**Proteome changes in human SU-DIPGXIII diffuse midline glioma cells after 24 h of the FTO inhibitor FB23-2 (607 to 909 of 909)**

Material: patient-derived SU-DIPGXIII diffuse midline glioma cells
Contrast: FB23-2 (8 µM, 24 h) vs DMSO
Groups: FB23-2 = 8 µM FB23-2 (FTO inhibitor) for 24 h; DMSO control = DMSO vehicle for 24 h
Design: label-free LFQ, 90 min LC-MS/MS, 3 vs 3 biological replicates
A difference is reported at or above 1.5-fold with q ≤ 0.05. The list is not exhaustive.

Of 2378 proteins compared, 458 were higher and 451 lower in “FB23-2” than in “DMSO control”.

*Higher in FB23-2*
GOLIM4	1.9x, 3/3 agree, q=0.003
UGGT1	1.9x, 3/3 agree, q=0.003
BCLAF1	1.9x, 3/3 agree, q=0.0002
MINPP1	1.9x, 3/3 agree, q=0.01
PPA2	1.9x, 3/3 agree, q=0.0001
COQ9	1.9x, 3/3 agree, q=0.003
UFL1	1.9x, 3/3 agree, q=0.005
AIFM1	1.9x, 3/3 agree, q=7e-05
SCARB2	1.9x, 3/3 agree, q=0.0002
PHB2	1.9x, 3/3 agree, q=0.0001
ALDOC	1.9x, 3/3 agree, q=0.0001
ITGB1	1.9x, 3/3 agree, q=0.0002
STT3A	1.9x, 3/3 agree, q=0.001
LBR	1.9x, 3/3 agree, q=0.0001
NNT	1.9x, 3/3 agree, q=0.0001
CPVL	1.9x, 3/3 agree, q=0.003
HNRNPR	1.9x, 3/3 agree, q=0.0003
HADH	1.9x, 3/3 agree, q=0.0002
M6PR	1.9x, 3/3 agree, q=0.001
HARS2	1.9x, 3/3 agree, q=0.006
BDH1	1.9x, 2/2 agree, q=0.02
HSD17B4	1.9x, 3/3 agree, q=0.0001
HINT2	1.9x, 3/3 agree, q=0.004
GPM6A	1.9x, 3/3 agree, q=0.002
SERPINH1	1.9x, 3/3 agree, q=9e-05
DECR1	1.9x, 3/3 agree, q=0.0007
NENF	1.9x, 3/3 agree, q=0.009
HNRNPC/HNRNPCL1/HNRNPCL2	1.9x, 3/3 agree, q=0.0002
SLC25A13	1.9x, 3/3 agree, q=0.0006
MTCH2	1.9x, 3/3 agree, q=9e-05
TAGLN3	1.9x, 3/3 agree, q=0.03
POFUT1	1.9x, 3/3 agree, q=0.002
GLDC	1.9x, 3/3 agree, q=0.0003
PRDX4	1.9x, 3/3 agree, q=0.0003
PSIP1	1.9x, 3/3 agree, q=0.008
COLGALT2	1.9x, 3/3 agree, q=0.0002
SLTM	1.9x, 3/3 agree, q=0.003
NDUFB10	1.9x, 3/3 agree, q=0.002
ATP5IF1	1.9x, 3/3 agree, q=0.0002
PDHX	1.9x, 3/3 agree, q=0.02
HLA-A	1.8x, 3/3 agree, q=0.0002
SF3B6	1.8x, 3/3 agree, q=0.005
TIMM44	1.8x, 3/3 agree, q=0.001
LONP1	1.8x, 3/3 agree, q=0.001
RAB21	1.8x, 3/3 agree, q=0.008
ACOT1	1.8x, 3/3 agree, q=0.007
GPD2	1.8x, 3/3 agree, q=0.03
HMGA1	1.8x, 3/3 agree, q=0.004
NOMO1	1.8x, 3/3 agree, q=0.003
MDH2	1.8x, 3/3 agree, q=0.0009
LYRM7	1.8x, 3/3 agree, q=0.003
SLC16A1	1.8x, 3/3 agree, q=0.0005
CBX1	1.8x, 3/3 agree, q=0.005
COX4I1	1.8x, 3/3 agree, q=8e-05
MTX2	1.8x, 3/3 agree, q=0.004
COX5A	1.8x, 3/3 agree, q=0.002
IGF2R	1.8x, 3/3 agree, q=0.0004
STOML2	1.8x, 3/3 agree, q=0.0007
ABCC1	1.8x, 3/3 agree, q=0.004
ME2	1.8x, 3/3 agree, q=0.02
H2AC6/H2AC25/H2AC4	1.8x, 3/3 agree, q=0.003
UQCRC1	1.8x, 3/3 agree, q=9e-05
OCIAD1	1.8x, 3/3 agree, q=0.001
DCX	1.8x, 3/3 agree, q=0.007
PAM16	1.8x, 3/3 agree, q=0.04
FH	1.8x, 3/3 agree, q=0.0001
OXCT1	1.8x, 3/3 agree, q=0.002
ATP5F1C	1.8x, 3/3 agree, q=0.0005
PMPCB	1.8x, 3/3 agree, q=0.002
ZFPL1	1.8x, 3/3 agree, q=0.002
ACTN1	1.8x, 3/3 agree, q=0.0004
IMMT	1.8x, 3/3 agree, q=0.0004
SNRNP70	1.8x, 3/3 agree, q=0.003
RALA	1.8x, 3/3 agree, q=0.008
HMOX2	1.8x, 3/3 agree, q=0.0006
ABAT	1.8x, 3/3 agree, q=0.002
SUMF2	1.8x, 3/3 agree, q=0.01
CORO2B	1.8x, 3/3 agree, q=0.01
AGPS	1.8x, 3/3 agree, q=0.004
IARS2	1.7x, 3/3 agree, q=0.002
AFF4	1.7x, 3/3 agree, q=0.009
WDR33	1.7x, 3/3 agree, q=0.01
CLPTM1L	1.7x, 3/3 agree, q=0.01
COX20	1.7x, 3/3 agree, q=0.006
INTS3	1.7x, 3/3 agree, q=0.009
DLD	1.7x, 3/3 agree, q=0.001
UQCRH/UQCRHL	1.7x, 3/3 agree, q=0.005
API5	1.7x, 3/3 agree, q=0.001
ATP1A1	1.7x, 3/3 agree, q=0.0004
AASS	1.7x, 3/3 agree, q=0.004
SPARC	1.7x, 3/3 agree, q=0.0009
NIPSNAP1	1.7x, 3/3 agree, q=0.002
RAB2A	1.7x, 3/3 agree, q=0.002
SMARCD1	1.7x, 3/3 agree, q=0.008
SSR1	1.7x, 3/3 agree, q=0.01
OCIAD2	1.7x, 3/3 agree, q=0.003
NES	1.7x, 3/3 agree, q=9e-05
LDLR	1.7x, 3/3 agree, q=0.008
BSG	1.7x, 3/3 agree, q=0.003
HADHB	1.7x, 3/3 agree, q=0.002
THRAP3	1.7x, 3/3 agree, q=0.0003
GOLGB1	1.7x, 3/3 agree, q=0.007
MRPS17	1.7x, 3/3 agree, q=0.007
STX7	1.7x, 3/3 agree, q=0.02
ALG5	1.7x, 3/3 agree, q=0.006
PRXL2A	1.7x, 3/3 agree, q=0.01
NOP56	1.7x, 3/3 agree, q=0.001
CAMLG	1.7x, 3/3 agree, q=0.02
SDHA	1.7x, 3/3 agree, q=0.001
ATP2B1	1.7x, 3/3 agree, q=0.03
TPR	1.7x, 3/3 agree, q=0.0003
SLC7A5	1.7x, 3/3 agree, q=0.004
MRPL15	1.7x, 3/3 agree, q=0.004
HSDL2	1.7x, 3/3 agree, q=0.003
TOMM70	1.7x, 3/3 agree, q=0.0003
SRPRB	1.7x, 3/3 agree, q=0.001
SLC25A6	1.7x, 3/3 agree, q=0.0007
ACSS1	1.7x, 3/3 agree, q=0.0009
NIPBL	1.7x, 3/3 agree, q=0.02
CDC5L	1.7x, 3/3 agree, q=0.005
VAPA	1.7x, 3/3 agree, q=0.001
ITGAV	1.7x, 3/3 agree, q=0.007
ARL6IP1	1.7x, 3/3 agree, q=0.0003
ISOC2	1.7x, 3/3 agree, q=0.02
USP3	1.7x, 2/2 agree, q=0.01
SF3A1	1.7x, 3/3 agree, q=0.002
SCAMP1	1.6x, 3/3 agree, q=0.006
CORO1C	1.6x, 3/3 agree, q=0.0004
DTNA	1.6x, 3/3 agree, q=0.02
ALDH5A1	1.6x, 3/3 agree, q=0.04
MRPL45	1.6x, 3/3 agree, q=0.02
ZNF787	1.6x, 3/3 agree, q=0.02
TOMM22	1.6x, 3/3 agree, q=0.02
ANXA6	1.6x, 3/3 agree, q=0.0002
OAT	1.6x, 3/3 agree, q=0.001
SUCLG2	1.6x, 3/3 agree, q=0.01
TAPBP	1.6x, 3/3 agree, q=0.004
TM9SF4	1.6x, 3/3 agree, q=0.007
PDCD11	1.6x, 3/3 agree, q=0.01
S100A16	1.6x, 3/3 agree, q=0.03
RPRD2	1.6x, 3/3 agree, q=0.01
BCKDHB	1.6x, 3/3 agree, q=0.04
LRRC59	1.6x, 3/3 agree, q=0.0003
AKAP8	1.6x, 3/3 agree, q=0.02
SCAF4	1.6x, 3/3 agree, q=0.02
STX8	1.6x, 2/2 agree, q=0.05
OXA1L	1.6x, 3/3 agree, q=0.01
HNRNPU	1.6x, 3/3 agree, q=0.0002
SUB1	1.6x, 3/3 agree, q=0.0002
ZNF22	1.6x, 3/3 agree, q=0.03
MRPL4	1.6x, 3/3 agree, q=0.01
TOR1AIP1	1.6x, 3/3 agree, q=0.001
HK1	1.6x, 3/3 agree, q=0.001
GNPAT	1.6x, 3/3 agree, q=0.04
ZFR	1.6x, 3/3 agree, q=0.03
HNRNPUL2	1.6x, 3/3 agree, q=0.009
OSBPL8	1.6x, 3/3 agree, q=0.01
CWC15	1.6x, 3/3 agree, q=0.01
KHDRBS1	1.6x, 3/3 agree, q=0.003
IDH3A	1.6x, 3/3 agree, q=0.01
ACADM	1.6x, 3/3 agree, q=0.005
COMT	1.6x, 3/3 agree, q=0.006
MCCC2	1.6x, 3/3 agree, q=0.0009
ATL3	1.6x, 3/3 agree, q=0.01
PIPOX	1.6x, 3/3 agree, q=0.02
SNRPD3	1.6x, 3/3 agree, q=0.006
SNRPA1	1.6x, 3/3 agree, q=0.01
POLR3C	1.6x, 3/3 agree, q=0.02
NLN	1.6x, 3/3 agree, q=0.005
NOP10	1.6x, 3/3 agree, q=0.04
ABHD12	1.6x, 3/3 agree, q=0.01
PITRM1	1.6x, 3/3 agree, q=0.03
DHCR24	1.6x, 3/3 agree, q=0.006
KGD4	1.6x, 3/3 agree, q=0.007
HNRNPDL	1.6x, 3/3 agree, q=0.008
SLC39A10	1.6x, 3/3 agree, q=0.04
SEC22B	1.5x, 3/3 agree, q=0.004
DDRGK1	1.5x, 3/3 agree, q=0.007
MRPS11	1.5x, 3/3 agree, q=0.01
SAFB2	1.5x, 3/3 agree, q=0.02
RRBP1	1.5x, 3/3 agree, q=0.003
NDUFB5	1.5x, 3/3 agree, q=0.03
NUMA1	1.5x, 3/3 agree, q=0.0002
ACADVL	1.5x, 3/3 agree, q=0.002
FAF2	1.5x, 3/3 agree, q=0.003
NDUFA13	1.5x, 3/3 agree, q=0.02
CRTAP	1.5x, 3/3 agree, q=0.01
GPT2	1.5x, 3/3 agree, q=0.009
UQCRC2	1.5x, 3/3 agree, q=0.002
SMU1	1.5x, 3/3 agree, q=0.007
SF3A3	1.5x, 3/3 agree, q=0.001
TM9SF2	1.5x, 3/3 agree, q=0.03
ERH	1.5x, 3/3 agree, q=0.006
ACAA2	1.5x, 3/3 agree, q=0.02
PRDX3	1.5x, 3/3 agree, q=0.002
ANXA11	1.5x, 3/3 agree, q=0.008
DIDO1	1.5x, 3/3 agree, q=0.04
STRBP	1.5x, 2/2 agree, q=0.04
VAMP3	1.5x, 3/3 agree, q=0.01
TAP2	1.5x, 3/3 agree, q=0.02
POGZ	1.5x, 3/3 agree, q=0.02
PGAM5	1.5x, 3/3 agree, q=0.003
APOO	1.5x, 3/3 agree, q=0.01
TPI1	1.5x, 3/3 agree, q=0.02

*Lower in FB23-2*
DNAJC7	1.7x, 3/3 agree, q=0.002
PABPC1	1.7x, 3/3 agree, q=0.0003
PDXK	1.6x, 3/3 agree, q=0.008
EIF4H	1.6x, 3/3 agree, q=0.009
ACLY	1.6x, 3/3 agree, q=0.0003
SUGT1	1.6x, 3/3 agree, q=0.006
VARS1	1.6x, 3/3 agree, q=0.0003
MICAL1	1.6x, 3/3 agree, q=0.03
CKAP5	1.6x, 3/3 agree, q=0.005
TBC1D15	1.6x, 2/2 agree, q=0.03
PSAT1	1.6x, 3/3 agree, q=0.001
MAT2A	1.6x, 3/3 agree, q=0.0005
SH3GL1	1.6x, 3/3 agree, q=0.009
BOLA2	1.6x, 3/3 agree, q=0.002
EEF1B2	1.6x, 3/3 agree, q=0.004
RPS8	1.6x, 3/3 agree, q=0.0003
TMA7	1.6x, 2/2 agree, q=0.04
PCBP2	1.6x, 3/3 agree, q=0.0008
MAPRE2	1.6x, 3/3 agree, q=0.005
DBNL	1.6x, 3/3 agree, q=0.03
EEF1A1/EEF1A1P5	1.6x, 3/3 agree, q=0.0001
NAA15	1.6x, 3/3 agree, q=0.004
ARHGDIA	1.6x, 3/3 agree, q=0.0002
AARS1	1.6x, 3/3 agree, q=0.002
PABPC4	1.6x, 3/3 agree, q=0.001
CCDC50	1.6x, 3/3 agree, q=0.03
CACYBP	1.6x, 3/3 agree, q=0.001
COPZ1	1.6x, 3/3 agree, q=0.007
RPL23	1.6x, 3/3 agree, q=0.001
SNRPD1	1.6x, 3/3 agree, q=0.03
EIF4G2	1.6x, 3/3 agree, q=0.004
RPS6	1.6x, 3/3 agree, q=0.0003
EWSR1	1.6x, 3/3 agree, q=0.01
PAICS	1.6x, 3/3 agree, q=0.0003
AKR1B1	1.6x, 3/3 agree, q=0.004
SEC31A	1.6x, 3/3 agree, q=0.004
CTPS2	1.6x, 3/3 agree, q=0.003
SMN1	1.6x, 3/3 agree, q=0.04
BAG6	1.6x, 3/3 agree, q=0.005
LRRFIP1	1.6x, 2/2 agree, q=0.04
RPS24	1.6x, 3/3 agree, q=0.03
NCBP1	1.6x, 3/3 agree, q=0.02
JPT2	1.6x, 3/3 agree, q=0.007
TUBB3	1.6x, 3/3 agree, q=0.0005
ABCE1	1.6x, 3/3 agree, q=0.007
NTPCR	1.6x, 3/3 agree, q=0.04
UBA5	1.6x, 2/2 agree, q=0.02
EPB41	1.6x, 2/2 agree, q=0.02
RPL4	1.6x, 3/3 agree, q=0.0003
DYNC1LI2	1.6x, 3/3 agree, q=0.008
RIF1	1.6x, 3/3 agree, q=0.008
PDCL3	1.6x, 3/3 agree, q=0.02
CIAPIN1	1.6x, 3/3 agree, q=0.003
TUBB8	1.6x, 3/3 agree, q=0.02
CORO1B	1.6x, 3/3 agree, q=0.004
YBX1	1.6x, 3/3 agree, q=0.0004
EIF3E	1.6x, 3/3 agree, q=0.01
MDN1	1.6x, 3/3 agree, q=0.03
RPS27	1.6x, 3/3 agree, q=0.0004
RPL29	1.6x, 3/3 agree, q=0.003
PACSIN2	1.6x, 3/3 agree, q=0.002
CMPK1	1.6x, 3/3 agree, q=0.001
HSPH1	1.6x, 3/3 agree, q=0.001
TNPO1	1.6x, 3/3 agree, q=0.002
PRIM2	1.6x, 3/3 agree, q=0.02
DOHH	1.6x, 3/3 agree, q=0.01
RPL18A	1.5x, 3/3 agree, q=0.003
RPS2	1.5x, 3/3 agree, q=0.0003
AHCY	1.5x, 3/3 agree, q=0.001
BAG3	1.5x, 3/3 agree, q=0.03
RPL9	1.5x, 3/3 agree, q=0.01
NT5DC1	1.5x, 3/3 agree, q=0.02
TXNRD1	1.5x, 3/3 agree, q=0.04
STK26	1.5x, 3/3 agree, q=0.03
EIF4B	1.5x, 3/3 agree, q=0.001
RPL11	1.5x, 3/3 agree, q=0.002
DCTPP1	1.5x, 3/3 agree, q=0.001
SNX12	1.5x, 3/3 agree, q=0.008
RPS5	1.5x, 3/3 agree, q=0.02
SCRIB	1.5x, 3/3 agree, q=0.01
AP1G1	1.5x, 3/3 agree, q=0.02
EIF3L	1.5x, 3/3 agree, q=0.001
ACTR1A	1.5x, 3/3 agree, q=0.006
PPA1	1.5x, 3/3 agree, q=0.001
DDX19A	1.5x, 3/3 agree, q=0.007
GIGYF2	1.5x, 3/3 agree, q=0.02
DUT	1.5x, 3/3 agree, q=0.002
CAPRIN1	1.5x, 3/3 agree, q=0.008
ZW10	1.5x, 3/3 agree, q=0.01
RIC8A	1.5x, 3/3 agree, q=0.05
EIF3D	1.5x, 3/3 agree, q=0.003
ITPA	1.5x, 3/3 agree, q=0.008
BAZ1A	1.5x, 3/3 agree, q=0.02
PRPS1	1.5x, 3/3 agree, q=0.005
RAB3GAP1	1.5x, 3/3 agree, q=0.009
PDCD5	1.5x, 3/3 agree, q=0.02
CARHSP1	1.5x, 3/3 agree, q=0.02
ACAT2	1.5x, 3/3 agree, q=0.0008
GLRX3	1.5x, 3/3 agree, q=0.007